# WNT8B – Protein Wnt-8b in Homo sapiens

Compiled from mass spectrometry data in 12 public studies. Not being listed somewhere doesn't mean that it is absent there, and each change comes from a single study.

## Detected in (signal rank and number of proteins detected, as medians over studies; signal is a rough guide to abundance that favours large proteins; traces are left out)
  brain organoids (Homo sapiens with Oropouche virus) [no. 490 of 5200 (1 study)]
  telencephalic organoids [no. 670 of 5900 (1 study)]
  neural stem cell spheroids [no. 570 of 2600 (1 study)]
  embryoid bodies [no. 1500 of 7200 (1 study)]
  brainstem organoids [no. 1000 of 3000 (1 study)]
  cerebral organoids [no. 2300 of 7200 (4 studies, 930 to 3000)]
  iPSC-derived cardiac cells [no. 2600 of 6800 (1 study)]
  stem cell-derived cerebral organoids [no. 3600 of 5600 (1 study)]

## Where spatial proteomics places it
  cytosol (UniProt gives secreted and extracellular space) [NCI-H2009 cells]

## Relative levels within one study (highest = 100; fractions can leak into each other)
  embryoid bodies 100, induced pluripotent stem cells 9, foreskin fibroblasts 7

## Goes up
  human cerebral organoids derived from stem cells; day 25 vs day 0 of differentiation: 3.4x (n=4)
  human cerebral organoids derived from stem cells; day 43 vs day 0 of differentiation: 1.7x (n=4)
  human cerebral organoids derived from stem cells; day 70 vs day 0 of differentiation: 1.8x (n=4)
  human cerebral organoids derived from stem cells; day 120 vs day 0 of differentiation: 1.5x (n=4)
  embryoid bodies differentiated from human hi12 iPSCs vs human hi12 induced pluripotent stem cells; embryoid bodies vs iPSCs: 9.2x (n=3)
  3D neural stem cell spheroids derived from human SBAD2 iPSCs by neural induction vs human SBAD2 induced pluripotent stem cells; day 21 neural stem cells vs day 0 iPSCs: quantified only in D21 control (n=5)
  human pluripotent stem cells differentiating into cerebral organoids; 4 days vs 0 min of differentiation: 4.5x (n=4)
  human pluripotent stem cells differentiating into cerebral organoids; 8 days vs 0 min of differentiation: 17x (n=4)

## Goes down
  human Calu-3 lung adenocarcinoma cells; ancestral SARS-CoV-2 (7 days) vs not infected: 1.4x (n=3)
  intact dorsal forebrain-enriched telencephalic organoids grown from human H9 embryonic stem cells; day 60 vs day 40: 4.4x (n=3)